Title: Danio rerio ugt5b1 (UDP glucuronosyltransferase 5 family polypeptide b1)

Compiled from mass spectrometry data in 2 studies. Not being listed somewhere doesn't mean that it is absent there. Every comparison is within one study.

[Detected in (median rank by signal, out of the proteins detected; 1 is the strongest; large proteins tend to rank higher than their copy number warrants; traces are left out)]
* liver	#1600 of 5200 (1 study)
* PAC2 cells	#4400 of 6400 (1 study)

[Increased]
* zebrafish PAC2 embryonic cell line cultured cells; day 28 (late stationary phase) vs day 4 (early exponential phase): 2.3x (n=3)
* zebrafish PAC2 embryonic cell line cultured cells; day 18 (early stationary phase) vs day 7 (mid-exponential phase): 1.7x (n=3)